== ITIH1 (Inter-alpha-trypsin inhibitor heavy chain H1), Homo sapiens (entries 1 to 154 of 308) ==

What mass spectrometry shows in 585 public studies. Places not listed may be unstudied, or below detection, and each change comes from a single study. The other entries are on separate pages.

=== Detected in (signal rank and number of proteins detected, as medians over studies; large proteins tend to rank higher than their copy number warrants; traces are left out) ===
* pancreatic stroma; rank 8 of 2000 (1 study)
* aortic valve; rank 64 of 3800 (1 study)
* exhaled breath condensate; rank 18 of 270 (1 study)
* exhaled breath condensate (Homo sapiens with Mycobacterium tuberculosis); rank 22 of 240 (1 study)
* gingival crevicular fluid; rank 47 of 880 (1 study)
* follicular fluid; rank 40 of 590 (2 studies, 32 to 47)
* wound fluid; rank 47 of 750 (1 study)
* drain fluid; rank 67 of 1500 (1 study)
* mural thrombus; rank 75 of 1700 (1 study)
* mitral valve; rank 80 of 1900 (2 studies, 43 to 120)
* surgical drain fluid; rank 77 of 1700 (1 study)
* cord blood plasma; rank 26 of 150 (1 study)
* sonicate fluid; rank 100 of 1900 (2 studies)
* synovial membrane; rank 210 of 7000 (1 study)
* blood; rank 82 of 950 (3 studies, 71 to 1600)
* jaw bone; rank 37 of 190 (1 study)
* articular cartilage; rank 170 of 3800 (2 studies, 120 to 220)
* femoral artery; rank 170 of 3600 (1 study)
* blood serum; rank 50 of 310 (37 studies, middle half 34 to 62)
* synovial fluid; rank 50 of 310 (3 studies, 34 to 56)
* blood plasma; rank 53 of 310 (81 studies, middle half 42 to 64)
* amniotic fluid; rank 130 of 1700 (2 studies, 85 to 180)
* carotid artery; rank 110 of 1200 (2 studies, 89 to 140)
* gingival crevicular fluid (Homo sapiens with microbial community); rank 160 of 2500 (1 study)
* pancreatic tumor stroma; rank 140 of 1900 (1 study)
* breast; rank 150 of 1900 (5 studies, 120 to 290)
* pancreatic tumor; rank 250 of 5100 (4 studies, 180 to 320)
* carotid atherosclerotic plaque; rank 200 of 3000 (2 studies, 160 to 240)
* bile; rank 160 of 2000 (2 studies, 140 to 180)
* nasal secretions; rank 130 of 1400 (1 study)
* blood plasma (Homo sapiens with Severe acute respiratory syndrome coronavirus 2); rank 63 of 290 (1 study)
* nasal mucosa; rank 240 of 4000 (1 study)
* vestibular schwannoma; rank 90 of 530 (1 study)
* kidney perfusate; rank 71 of 310 (1 study)
* breast milk; rank 87 of 460 (1 study)
* platelet-rich fibrin; rank 56 of 180 (1 study)
* aqueous humor; rank 110 of 740 (6 studies, 63 to 190)
* seroma fluid; rank 62 of 210 (1 study)
* sural nerve; rank 130 of 920 (1 study)
* dermis; rank 200 of 1800 (2 studies, 120 to 270)
* lymph node perfusate; rank 180 of 1500 (1 study)
* liver metastasis; rank 390 of 7000 (1 study)
* breast lobules; rank 140 of 900 (1 study)
* intervertebral disc; rank 180 of 1400 (1 study)
* uterine fluid; rank 240 of 2400 (1 study)
* vitreous humor; rank 120 of 600 (4 studies, 60 to 230)
* breast tumor; rank 270 of 3100 (8 studies, middle half 170 to 360)
* fibroblastic foci; rank 220 of 2000 (2 studies, 67 to 380)
* cerebrospinal fluid; rank 130 of 680 (34 studies, middle half 110 to 180)
* mammary gland; rank 160 of 950 (1 study)
* bronchoalveolar lavage fluid; rank 230 of 1800 (5 studies, 93 to 430)
* ovarian carcinoma; rank 360 of 4400 (1 study)
* skull; rank 370 of 4200 (2 studies, 160 to 570)
* dental pulp; rank 170 of 870 (1 study)
* peripheral nerve; rank 130 of 450 (1 study)
* outer annulus fibrosus; rank 240 of 1500 (1 study)
* metastatic pancreatic ductal adenocarcinoma tumor; rank 520 of 7000 (1 study)
* muscle-tendon tissue; rank 340 of 3000 (1 study)
* olfactory mucosa; rank 370 of 3300 (1 study)
* cerebrospinal fluid (Homo sapiens with Streptococcus pneumoniae); rank 81 of 160 (1 study)
* infrarenal aorta; rank 320 of 2300 (1 study)
* exocrine pancreas parenchyma; rank 330 of 2500 (1 study)
* lymph node; rank 300 of 2000 (1 study)
* trigeminal ganglion; rank 330 of 2300 (1 study)
* thyroid gland; rank 450 of 4000 (3 studies, 360 to 560)
* bile duct; rank 480 of 4600 (1 study)
* arterial media; rank 190 of 670 (1 study)
* right atrium; rank 530 of 5200 (2 studies, 470 to 580)
* gingiva; rank 280 of 1400 (1 study)
* subcutaneous adipose tissue; rank 410 of 3100 (4 studies, 240 to 1200)
* abdominal aorta; rank 180 of 600 (1 study)
* colon submucosa/wall; rank 410 of 3000 (1 study)
* visceral adipose tissue; rank 360 of 2300 (3 studies, 170 to 440)
* right atrial appendage; rank 480 of 3900 (1 study)
* ovarian tumor; rank 660 of 7300 (3 studies, 400 to 710)
* left atrium; rank 560 of 5300 (1 study)
* melanoma; rank 600 of 6100 (2 studies, 570 to 640)
* amnion; rank 370 of 2100 (1 study)
* skin; rank 410 of 2400 (14 studies, middle half 260 to 530)
* kidney tubulointerstitium; rank 680 of 6800 (1 study)
* tear fluid; rank 430 of 2700 (6 studies, 260 to 580)
* left atrial appendage; rank 390 of 2200 (1 study)
* urinary bladder; rank 590 of 4600 (1 study)
* paraganglioma; rank 520 of 3500 (1 study)
* metastatic tumor; rank 400 of 2100 (1 study)
* pleura; rank 670 of 5500 (1 study)
* peritoneum; rank 160 of 320 (1 study)
* glioblastoma tumor; rank 500 of 3100 (1 study)
* skull bone marrow; rank 590 of 4300 (1 study)
* thoracic aorta; rank 740 of 6800 (1 study)
* meninges; rank 500 of 3100 (1 study)
* glioblastoma; rank 420 of 2000 (4 studies, 160 to 680)
* colon mucosa; rank 640 of 4600 (2 studies, 380 to 890)
* intervertebral disc (Homo sapiens with Mycobacterium tuberculosis); rank 360 of 1400 (1 study)
* mature scar; rank 380 of 1400 (1 study)
* uterosacral ligament; rank 300 of 870 (1 study)
* melanoma tumor; rank 530 of 2700 (1 study)
* tear fluid and conjunctival cells; rank 350 of 1100 (1 study)
* lung; rank 610 of 3100 (11 studies, middle half 410 to 980)
* head and neck squamous cell carcinoma tumor; rank 1100 of 9200 (1 study)
* infected red blood cells (Plasmodium falciparum with Homo sapiens); rank 490 of 1900 (1 study)
* prostate; rank 580 of 2500 (4 studies, 310 to 4200)
* naive T cells; rank 860 of 5400 (1 study)
* placenta; rank 530 of 2000 (2 studies, 510 to 550)
* colon; rank 780 of 4300 (9 studies, middle half 710 to 940)
* urine; rank 430 of 1300 (10 studies, middle half 360 to 880)
* pelvis; rank 910 of 5400 (1 study)
* lung tumor; rank 850 of 4700 (5 studies, 370 to 1500)
* thyroid; rank 550 of 1900 (3 studies, 540 to 830)
* coronary artery; rank 380 of 880 (1 study)
* esophagus; rank 880 of 4600 (4 studies, 320 to 1200)
* tumor interstitial fluid; rank 490 of 1400 (2 studies, 250 to 730)
* ocular surface; rank 530 of 1600 (1 study)
* glomeruli; rank 830 of 3800 (2 studies, 790 to 870)
* tonsil; rank 800 of 3600 (2 studies, 220 to 1400)
* left ventricle; rank 950 of 5000 (5 studies, 610 to 1600)
* bronchoalveolar lavage fluid (Homo sapiens with Severe acute respiratory syndrome coronavirus 2); rank 360 of 720 (1 study)
* saliva; rank 370 of 770 (5 studies, 160 to 440)
* sputum; rank 420 of 960 (3 studies, 58 to 1200)
* vertebra; rank 1100 of 5700 (1 study)
* vertebral bone marrow; rank 390 of 760 (1 study)
* oral squamous cell carcinoma; rank 950 of 4600 (1 study)
* interventricular septum; rank 1000 of 5400 (1 study)
* heart; rank 750 of 2800 (5 studies, 530 to 1100)
* thrombus; rank 600 of 1800 (2 studies, 450 to 750)
* vertebra bone marrow; rank 1100 of 5400 (1 study)
* lung adenocarcinoma; rank 1000 of 4800 (2 studies, 640 to 1400)
* pancreatic neuroendocrine neoplasm; rank 1200 of 7000 (1 study)
* colorectal tumor; rank 1100 of 5100 (4 studies, 660 to 2900)
* left ventricle myocardium; rank 790 of 2700 (2 studies, 770 to 810)
* anterior lens capsule; rank 1100 of 5500 (1 study)
* heart left ventricle; rank 850 of 3100 (5 studies, 690 to 1600)
* intermediate monocytes; rank 1000 of 4100 (1 study)
* saliva (microbial community with Homo sapiens); rank 540 of 1100 (1 study)
* adrenal gland; rank 1300 of 6300 (3 studies, 1100 to 1500)
* pelvis bone marrow; rank 1200 of 5500 (1 study)
* seminal vesicle; rank 700 of 1800 (1 study)
* ovary; rank 990 of 3600 (2 studies, 340 to 1600)
* pancreatic tumor epithelium; rank 950 of 3200 (1 study)
* liver; rank 1200 of 4700 (21 studies, middle half 740 to 1600)
* anus; rank 880 of 2600 (1 study)
* rectal cancer; rank 1100 of 4000 (1 study)
* medulloblastoma tumor; rank 1600 of 8300 (1 study)
* adrenal medulla; rank 870 of 2400 (1 study)
* lung alveoli; rank 730 of 1700 (1 study)
* right ventricle myocardium; rank 910 of 2600 (1 study)
* hepatocyte spheroids; rank 1000 of 3200 (3 studies, 920 to 1900)
* hepatocytes; rank 1100 of 3500 (7 studies, 1000 to 2100)
* medulloblastoma; rank 1700 of 7700 (2 studies, 1600 to 1800)
* colon goblet cells; rank 1600 of 6800 (1 study)
* appendix; rank 880 of 2000 (1 study)
* type 2 skeletal muscle fibers; rank 860 of 1900 (1 study)
* epithelium overlying fibroblastic foci; rank 1000 of 2500 (1 study)
* kidney tubules; rank 1400 of 5000 (1 study)